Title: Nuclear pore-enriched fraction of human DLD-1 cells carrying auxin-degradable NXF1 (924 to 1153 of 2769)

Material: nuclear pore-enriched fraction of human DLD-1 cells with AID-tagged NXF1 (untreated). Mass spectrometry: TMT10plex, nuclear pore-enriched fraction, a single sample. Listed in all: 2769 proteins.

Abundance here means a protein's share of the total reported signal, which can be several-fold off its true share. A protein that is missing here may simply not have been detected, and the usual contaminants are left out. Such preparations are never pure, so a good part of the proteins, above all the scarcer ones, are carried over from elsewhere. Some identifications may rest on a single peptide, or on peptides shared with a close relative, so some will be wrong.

924. WDR48 WD repeat-containing protein 48	0.015%, usual location: nucleus and cytoplasm
925. TBL2 Transducin beta-like protein 2	0.015%
926. CHD9 Chromodomain-helicase-DNA-binding protein 9	0.015%, usual location: cytoplasm and nucleus
927. FMNL2 Formin-like protein 2	0.015%, usual location: cytoplasm
928. UTP3 Something about silencing protein 10	0.015%, usual location: nucleus and nucleolus
929. FAM83H Protein FAM83H	0.015%, usual location: cytoplasm and cytoskeleton
930. CKAP2 Cytoskeleton-associated protein 2	0.015%, usual location: cytoplasm and cytoskeleton
931. CSTF2T Cleavage stimulation factor subunit 2 tau variant	0.015%, usual location: nucleus
932. WDR46 WD repeat-containing protein 46	0.015%, usual location: nucleus and nucleolus
933. DTX3L E3 ubiquitin-protein ligase DTX3L	0.015%, usual location: cytoplasm and nucleus
934. NHSL3 NHS-like protein 3	0.015%
935. ISOC1 Isochorismatase domain-containing protein 1	0.015%
936. EIF4A3 Eukaryotic initiation factor 4A-III	0.015%, usual location: nucleus and cytoplasm
937. EEFSEC Selenocysteine-specific elongation factor	0.015%, usual location: cytoplasm and nucleus
938. ZFHX3 Zinc finger homeobox protein 3	0.015%, usual location: nucleus and cytoplasm
939. CALR Calreticulin	0.015%, usual location: endoplasmic reticulum and cytoplasm
940. NMT1 Glycylpeptide N-tetradecanoyltransferase 1	0.015%, usual location: cytoplasm and cytosol
941. TFIP11 Tuftelin-interacting protein 11	0.015%, usual location: cytoplasm and nucleus
942. POLR1F DNA-directed RNA polymerase I subunit RPA43	0.015%, usual location: nucleus and nucleolus
943. NUP42 Nucleoporin NUP42	0.015%, usual location: nucleus and nuclear pore complex
944. ARID4B AT-rich interactive domain-containing protein 4B	0.015%, usual location: nucleus and cytoplasm
945. CDK1 Cyclin-dependent kinase 1	0.015%, usual location: nucleus and cytoplasm
946. DCTN2 Dynactin subunit 2	0.015%, usual location: cytoplasm and cytoskeleton
947. SNRPA1 U2 small nuclear ribonucleoprotein A'	0.015%, usual location: nucleus
948. ODF2 Outer dense fiber protein 2	0.015%, usual location: cytoplasm and cytoskeleton
949. CUL3 Cullin-3	0.015%, usual location: nucleus and Golgi
950. POLA1 DNA polymerase alpha catalytic subunit	0.015%, usual location: nucleus and cytoplasm
951. PRRC2A Protein PRRC2A	0.015%, usual location: cytoplasm and nucleus
952. RPL8 Large ribosomal subunit protein uL2	0.015%, usual location: cytoplasm
953. USP36 Ubiquitin carboxyl-terminal hydrolase 36	0.015%, usual location: nucleus and nucleolus
954. PALS1 Protein PALS1	0.015%, usual location: Golgi and cell membrane
955. WASF2 Actin-binding protein WASF2	0.015%, usual location: cytoplasm and cytoskeleton
956. RAD18 E3 ubiquitin-protein ligase RAD18	0.015%, usual location: nucleus and cytoplasm
957. CAST Calpastatin	0.015%
958. DDX39B Spliceosome RNA helicase DDX39B	0.015%, usual location: nucleus and cytoplasm
959. ING3 Inhibitor of growth protein 3	0.015%, usual location: nucleus
960. PIN4 Peptidyl-prolyl cis-trans isomerase NIMA-interacting 4	0.015%, usual location: nucleus and nucleolus
961. BICRA BRD4-interacting chromatin-remodeling complex-associated protein	0.015%, usual location: nucleus
962. KIDINS220 Kinase D-interacting substrate of 220 kDa	0.015%, usual location: membrane and late endosome
963. RBM19 Probable RNA-binding protein 19	0.015%, usual location: nucleus and nucleolus
964. CXXC1 CXXC-type zinc finger protein 1	0.015%, usual location: nucleus
965. KMT2A Histone-lysine N-methyltransferase 2A	0.014%, usual location: nucleus
966. SNRPB Small nuclear ribonucleoprotein-associated proteins B and B'	0.014%, usual location: cytoplasm and cytosol
967. ALDH16A1 Aldehyde dehydrogenase family 16 member A1	0.014%
968. MAD1L1 Mitotic spindle assembly checkpoint protein MAD1	0.014%, usual location: nucleus and chromosome
969. RPL10A Large ribosomal subunit protein uL1	0.014%, usual location: cytoplasm
970. DDX41 Probable ATP-dependent RNA helicase DDX41	0.014%, usual location: nucleus and cytoplasm
971. PPIL4 Peptidyl-prolyl cis-trans isomerase-like 4	0.014%, usual location: nucleus
972. NFIB Nuclear factor 1 B-type	0.014%, usual location: nucleus
973. MIDEAS Mitotic deacetylase-associated SANT domain protein	0.014%, usual location: nucleus
974. TAF2 Transcription initiation factor TFIID subunit 2	0.014%, usual location: nucleus
975. SEC24C Protein transport protein Sec24C	0.014%, usual location: cytoplasmic vesicle and copii-coated vesicle membrane
976. CLP1 Polyribonucleotide 5'-hydroxyl-kinase Clp1	0.014%, usual location: nucleus
977. ACTR5 Actin-related protein 5	0.014%, usual location: nucleus and cytoplasm
978. FTSJ3 pre-rRNA 2'-O-ribose RNA methyltransferase FTSJ3	0.014%, usual location: nucleus and nucleolus
979. HADHA Trifunctional enzyme subunit alpha, mitochondrial	0.014%, usual location: mitochondrion
980. ITSN2 Intersectin-2	0.014%, usual location: cytoplasm
981. RNF2 E3 ubiquitin-protein ligase RING2	0.014%, usual location: nucleus and cytoplasm
982. ARID4A AT-rich interactive domain-containing protein 4A	0.014%, usual location: nucleus
983. NUP85 Nuclear pore complex protein Nup85	0.014%, usual location: nucleus and nuclear pore complex
984. SORBS1 Sorbin and SH3 domain-containing protein 1	0.014%, usual location: cell junction and adherens junction
985. SMARCD2 SWI/SNF-related matrix-associated actin-dependent regulator of chromatin subfamily D member 2	0.014%, usual location: nucleus
986. TIMP3 Metalloproteinase inhibitor 3	0.014%, usual location: secreted and extracellular space
987. STEEP1 STING ER exit protein	0.014%, usual location: cytoplasm and endoplasmic reticulum
988. PES1 Pescadillo homolog	0.014%, usual location: nucleus and nucleolus
989. MYO5C Unconventional myosin-Vc	0.014%
990. MYO5A Unconventional myosin-Va	0.014%
991. POF1B Protein POF1B	0.014%, usual location: cell junction and tight junction
992. BCOR BCL-6 corepressor	0.014%, usual location: nucleus
993. EMSY BRCA2-interacting transcriptional repressor EMSY	0.014%, usual location: nucleus
994. PRPF38A Pre-mRNA-splicing factor 38A	0.014%, usual location: nucleus
995. DYNC1I2 Cytoplasmic dynein 1 intermediate chain 2	0.014%, usual location: cytoplasm and cytoskeleton
996. PIK3C2A Phosphatidylinositol 4-phosphate 3-kinase C2 domain-containing subunit alpha	0.014%, usual location: cell membrane and cytoplasmic vesicle
997. BAP1 Ubiquitin carboxyl-terminal hydrolase BAP1	0.014%, usual location: cytoplasm and nucleus
998. BRD1 Bromodomain-containing protein 1	0.014%, usual location: nucleus and chromosome
999. MYADM Myeloid-associated differentiation marker	0.014%, usual location: membrane
1000. TAOK1 Serine/threonine-protein kinase TAO1	0.014%, usual location: cytoplasm
1001. SLAIN2 SLAIN motif-containing protein 2	0.014%, usual location: cytoplasm and cytoskeleton
1002. CSTF2 Cleavage stimulation factor subunit 2	0.014%, usual location: nucleus
1003. SNRNP27 U4/U6.U5 small nuclear ribonucleoprotein 27 kDa protein	0.014%, usual location: nucleus
1004. PHRF1 PHD and RING finger domain-containing protein 1	0.014%
1005. EIF3C Eukaryotic translation initiation factor 3 subunit C	0.014%, usual location: cytoplasm
1006. ABCF2 ATP-binding cassette sub-family F member 2	0.014%
1007. CASK Peripheral plasma membrane protein CASK	0.013%, usual location: nucleus and cytoplasm
1008. ABCC1 Multidrug resistance-associated protein 1	0.013%, usual location: cell membrane and basolateral cell membrane
1009. UPF1 Regulator of nonsense transcripts 1	0.013%, usual location: cytoplasm and p-body
1010. MPP7 MAGUK p55 subfamily member 7	0.013%, usual location: membrane and lateral cell membrane
1011. XRN1 5'-3' exoribonuclease 1	0.013%, usual location: cytoplasm
1012. EXOSC7 Exosome complex component RRP42	0.013%, usual location: nucleus and nucleolus
1013. CRNKL1 Crooked neck-like protein 1	0.013%, usual location: nucleus
1014. HSPD1 60 kDa heat shock protein, mitochondrial	0.013%, usual location: mitochondrion
1015. DDX10 Probable ATP-dependent RNA helicase DDX10	0.013%, usual location: cytoplasm and nucleus
1016. CBX4 E3 SUMO-protein ligase CBX4	0.013%, usual location: nucleus
1017. POGLUT1 Protein O-glucosyltransferase 1	0.013%, usual location: endoplasmic reticulum
1018. RB1 Retinoblastoma-associated protein	0.013%, usual location: nucleus and cytoplasm
1019. RPS6 Small ribosomal subunit protein eS6	0.013%, usual location: cytoplasm and nucleus
1020. RBM22 Pre-mRNA-splicing factor RBM22	0.013%, usual location: nucleus and cytoplasm
1021. TAOK3 Serine/threonine-protein kinase TAO3	0.013%, usual location: cytoplasm and cell membrane
1022. SAP130 Histone deacetylase complex subunit SAP130	0.013%, usual location: nucleus
1023. CSNK1A1 Casein kinase I isoform alpha	0.013%, usual location: cytoplasm and cytoskeleton
1024. CUSTOS Protein CUSTOS	0.013%, usual location: nucleus
1025. BAZ2A Bromodomain adjacent to zinc finger domain protein 2A	0.013%, usual location: nucleus and nucleolus
1026. ATF7IP Activating transcription factor 7-interacting protein 1	0.013%, usual location: nucleus
1027. GTF2F1 General transcription factor IIF subunit 1	0.013%, usual location: nucleus
1028. MORF4L2 Mortality factor 4-like protein 2	0.013%, usual location: nucleus
1029. PDAP1 28 kDa heat- and acid-stable phosphoprotein	0.013%
1030. POLR2B DNA-directed RNA polymerase II subunit RPB2	0.013%, usual location: nucleus
1031. SRPRA Signal recognition particle receptor subunit alpha	0.013%, usual location: endoplasmic reticulum
1032. COBL Protein cordon-bleu	0.013%, usual location: cell membrane and cytoplasm
1033. KANSL3 KAT8 regulatory NSL complex subunit 3	0.013%, usual location: nucleus and mitochondrion
1034. NCAPD2 Condensin complex subunit 1	0.013%, usual location: nucleus and cytoplasm
1035. IBTK Inhibitor of Bruton tyrosine kinase	0.013%, usual location: cytoplasm and membrane
1036. CXADR Coxsackievirus and adenovirus receptor	0.013%, usual location: cell membrane and basolateral cell membrane
1037. RPN2 Dolichyl-diphosphooligosaccharide--protein glycosyltransferase subunit 2	0.013%, usual location: endoplasmic reticulum
1038. PTPRU Receptor-type tyrosine-protein phosphatase U	0.013%, usual location: cell junction and cell membrane
1039. LYN Tyrosine-protein kinase Lyn	0.013%, usual location: cell membrane and nucleus
1040. PAPOLG Poly(A) polymerase gamma	0.013%, usual location: nucleus
1041. BOP1 Ribosome biogenesis protein BOP1	0.013%, usual location: nucleus and nucleolus
1042. C3 Complement C3	0.013%, usual location: secreted and cell surface
1043. NEBL Nebulette	0.013%, usual location: cytoplasm
1044. NCBP3 Nuclear cap-binding protein subunit 3	0.013%, usual location: nucleus and cytoplasm
1045. PRR12 Proline-rich protein 12	0.013%, usual location: nucleus and postsynaptic density
1046. TFCP2 Alpha-globin transcription factor CP2	0.013%, usual location: nucleus
1047. PHC3 Polyhomeotic-like protein 3	0.013%, usual location: nucleus
1048. TLK2 Serine/threonine-protein kinase tousled-like 2	0.013%, usual location: nucleus and nucleoplasm
1049. FNDC3A Fibronectin type-III domain-containing protein 3A	0.013%, usual location: Golgi
1050. CD2BP2 CD2 antigen cytoplasmic tail-binding protein 2	0.013%, usual location: cytoplasm and nucleus
1051. PLCD3 1-phosphatidylinositol 4,5-bisphosphate phosphodiesterase delta-3	0.013%, usual location: membrane and cytoplasm
1052. SH3PXD2B SH3 and PX domain-containing protein 2B	0.013%, usual location: cytoplasm and cell projection
1053. CCNT1 Cyclin-T1	0.012%, usual location: nucleus
1054. YTHDF3 YTH domain-containing family protein 3	0.012%, usual location: cytoplasm and cytosol
1055. POLR1C DNA-directed RNA polymerases I and III subunit RPAC1	0.012%, usual location: nucleus and nucleolus
1056. RAC1 Ras-related C3 botulinum toxin substrate 1	0.012%, usual location: cell membrane and melanosome
1057. INO80 Chromatin-remodeling ATPase INO80	0.012%, usual location: cytoplasm and nucleus
1058. ZNF516 Zinc finger protein 516	0.012%, usual location: nucleus
1059. DDOST Dolichyl-diphosphooligosaccharide--protein glycosyltransferase 48 kDa subunit	0.012%, usual location: endoplasmic reticulum
1060. CORO7 Coronin-7	0.012%, usual location: Golgi and cytoplasmic vesicle
1061. DHX16 Pre-mRNA-splicing factor ATP-dependent RNA helicase DHX16	0.012%, usual location: nucleus and nucleoplasm
1062. DHX57 Putative ATP-dependent RNA helicase DHX57	0.012%
1063. CYFIP1 Cytoplasmic FMR1-interacting protein 1	0.012%, usual location: cytoplasm and perinuclear region
1064. ZNF326 DBIRD complex subunit ZNF326	0.012%, usual location: nucleus
1065. SF3A3 Splicing factor 3A subunit 3	0.012%, usual location: nucleus
1066. L3MBTL2 Lethal(3)malignant brain tumor-like protein 2	0.012%, usual location: nucleus
1067. TAF3 Transcription initiation factor TFIID subunit 3	0.012%, usual location: nucleus
1068. TRMT1L tRNA (guanine(27)-N(2))-dimethyltransferase	0.012%, usual location: nucleus and nucleolus
1069. SMARCAL1 SWI/SNF-related matrix-associated actin-dependent regulator of chromatin subfamily A-like protein 1	0.012%, usual location: nucleus
1070. MEN1 Menin	0.012%, usual location: nucleus
1071. PHF20L1 PHD finger protein 20-like protein 1	0.012%, usual location: nucleus
1072. RLF Zinc finger protein Rlf	0.012%, usual location: nucleus
1073. ZBTB7B Zinc finger and BTB domain-containing protein 7B	0.012%, usual location: nucleus
1074. LAMB3 Laminin subunit beta-3	0.012%, usual location: secreted and extracellular space
1075. ZNF609 Zinc finger protein 609	0.012%, usual location: nucleus
1076. UTP6 U3 small nucleolar RNA-associated protein 6 homolog	0.012%, usual location: nucleus and nucleolus
1077. LENG8 Leukocyte receptor cluster member 8	0.012%
1078. FARSA Phenylalanine--tRNA ligase alpha subunit	0.012%, usual location: cytoplasm
1079. NSMCE4A Non-structural maintenance of chromosomes element 4 homolog A	0.012%, usual location: nucleus and chromosome
1080. YTHDF2 YTH domain-containing family protein 2	0.012%, usual location: cytoplasm and cytosol
1081. CDKN2AIP CDKN2A-interacting protein	0.012%, usual location: nucleus and nucleoplasm
1082. SRCIN1 SRC kinase signaling inhibitor 1	0.012%, usual location: cytoplasm and cytoskeleton
1083. DDX54 ATP-dependent RNA helicase DDX54	0.012%, usual location: nucleus and nucleolus
1084. DIS3 Exosome complex exonuclease RRP44	0.012%, usual location: cytoplasm and nucleus
1085. GPATCH8 G patch domain-containing protein 8	0.012%
1086. SUPV3L1 ATP-dependent RNA helicase SUPV3L1, mitochondrial	0.012%, usual location: nucleus and mitochondrion
1087. NUMB Protein numb homolog	0.012%, usual location: cell membrane and endosome membrane
1088. ALKBH5 RNA demethylase ALKBH5	0.012%, usual location: nucleus
1089. CCAR1 Cell division cycle and apoptosis regulator protein 1	0.012%, usual location: cytoplasm and perinuclear region
1090. TXNIP Thioredoxin-interacting protein	0.012%, usual location: cytoplasm and nucleus
1091. COLGALT1 Procollagen galactosyltransferase 1	0.012%, usual location: endoplasmic reticulum
1092. ADNP2 Activity-dependent neuroprotector homeobox protein 2	0.012%, usual location: nucleus
1093. PTBP3 Polypyrimidine tract-binding protein 3	0.012%
1094. CEP350 Centrosome-associated protein 350	0.012%, usual location: cytoplasm and cytoskeleton
1095. HSDL2 Hydroxysteroid dehydrogenase-like protein 2	0.012%, usual location: peroxisome and mitochondrion
1096. KIF14 Kinesin-like protein KIF14	0.012%, usual location: nucleus and cytoplasm
1097. ABRAXAS1 BRCA1-A complex subunit Abraxas 1	0.012%, usual location: nucleus
1098. KIF21A Kinesin-like protein KIF21A	0.012%, usual location: cytoplasm and cytoskeleton
1099. GTF2F2 General transcription factor IIF subunit 2	0.012%, usual location: nucleus
1100. PDLIM2 PDZ and LIM domain protein 2	0.012%, usual location: cytoplasm and nucleus
1101. MED8 Mediator of RNA polymerase II transcription subunit 8	0.012%, usual location: nucleus
1102. TARS1 Threonine--tRNA ligase 1, cytoplasmic	0.012%, usual location: cytoplasm
1103. TMEM43 Transmembrane protein 43	0.012%, usual location: endoplasmic reticulum and nucleus
1104. CEP250 Centrosome-associated protein CEP250	0.012%, usual location: cytoplasm and perinuclear region
1105. ZZZ3 ZZ-type zinc finger-containing protein 3	0.012%, usual location: nucleus
1106. RPLP2 Large ribosomal subunit protein P2	0.012%
1107. TUBGCP3 Gamma-tubulin complex component 3	0.012%, usual location: cytoplasm and cytoskeleton
1108. DCAF13 DDB1- and CUL4-associated factor 13	0.012%, usual location: nucleus and nucleolus
1109. EDC3 Enhancer of mRNA-decapping protein 3	0.012%, usual location: cytoplasm and p-body
1110. CACTIN Splicing factor Cactin	0.012%, usual location: nucleus and cytoplasm
1111. FSAF1 40S small subunit processome assembly factor 1	0.012%, usual location: chromosome and nucleus
1112. MED25 Mediator of RNA polymerase II transcription subunit 25	0.012%, usual location: nucleus
1113. SPAST Spastin	0.012%, usual location: membrane and endoplasmic reticulum
1114. PRPF31 U4/U6 small nuclear ribonucleoprotein Prp31	0.012%, usual location: nucleus and cajal body
1115. NCOR2 Nuclear receptor corepressor 2	0.011%, usual location: nucleus
1116. LIMCH1 LIM and calponin homology domains-containing protein 1	0.011%, usual location: cytoplasm and cytoskeleton
1117. WDR11 WD repeat-containing protein 11	0.011%, usual location: cytoplasm and cytoskeleton
1118. TBL1XR1 F-box-like/WD repeat-containing protein TBL1XR1	0.011%, usual location: nucleus
1119. ELOB Elongin-B	0.011%, usual location: nucleus
1120. SRSF10 Serine/arginine-rich splicing factor 10	0.011%, usual location: nucleus and cytoplasm
1121. BRMS1L Breast cancer metastasis-suppressor 1-like protein	0.011%, usual location: nucleus
1122. SKIC8 Superkiller complex protein 8	0.011%, usual location: nucleus and cytoplasm
1123. YTHDC1 YTH domain-containing protein 1	0.011%, usual location: nucleus
1124. PACSIN3 Protein kinase C and casein kinase substrate in neurons protein 3	0.011%, usual location: cytoplasm and cell membrane
1125. LARS1 Leucine--tRNA ligase, cytoplasmic	0.011%, usual location: cytoplasm
1126. CUL1 Cullin-1	0.011%
1127. BANP Protein BANP	0.011%, usual location: nucleus and cytoplasm
1128. COPA Coatomer subunit alpha	0.011%, usual location: cytoplasm and Golgi
1129. LSM14A Protein LSM14 homolog A	0.011%, usual location: cytoplasm and p-body
1130. PHF20 PHD finger protein 20	0.011%, usual location: nucleus
1131. H4C1 Histone H4	0.011%, usual location: nucleus and chromosome
1132. KPNA2 Importin subunit alpha-1	0.011%, usual location: cytoplasm and nucleus
1133. RALGAPB Ral GTPase-activating protein subunit beta	0.011%
1134. GOLGA3 Golgin subfamily A member 3	0.011%, usual location: cytoplasm and Golgi
1135. KLHDC4 Kelch domain-containing protein 4	0.011%
1136. TUBG1 Tubulin gamma-1 chain	0.011%, usual location: cytoplasm and cytoskeleton
1137. RNGTT mRNA-capping enzyme	0.011%, usual location: nucleus
1138. CENPB Major centromere autoantigen B	0.011%, usual location: nucleus and chromosome
1139. YEATS4 YEATS domain-containing protein 4	0.011%, usual location: nucleus
1140. RPL28 Large ribosomal subunit protein eL28	0.011%, usual location: cytoplasm
1141. NFXL1 NF-X1-type zinc finger protein NFXL1	0.011%, usual location: membrane
1142. BRD7 Bromodomain-containing protein 7	0.011%, usual location: nucleus and chromosome
1143. HPF1 Histone PARylation factor 1	0.011%, usual location: chromosome and nucleus
1144. PPWD1 Peptidylprolyl isomerase domain and WD repeat-containing protein 1	0.011%, usual location: nucleus
1145. MINK1 Misshapen-like kinase 1	0.011%, usual location: cytoplasm and postsynaptic density
1146. ARHGAP17 Rho GTPase-activating protein 17	0.011%, usual location: membrane and cytoplasm
1147. EMC1 ER membrane protein complex subunit 1	0.011%, usual location: endoplasmic reticulum
1148. JUNB Transcription factor JunB	0.011%, usual location: nucleus
1149. FNBP4 Formin-binding protein 4	0.011%
1150. NCAPH Condensin complex subunit 2	0.011%, usual location: nucleus and cytoplasm
1151. NHSL1 NHS-like protein 1	0.011%
1152. RBM8A RNA-binding protein 8A	0.011%, usual location: nucleus and cytoplasm
1153. DPYSL2 Dihydropyrimidinase-related protein 2	0.011%, usual location: cytoplasm and cytosol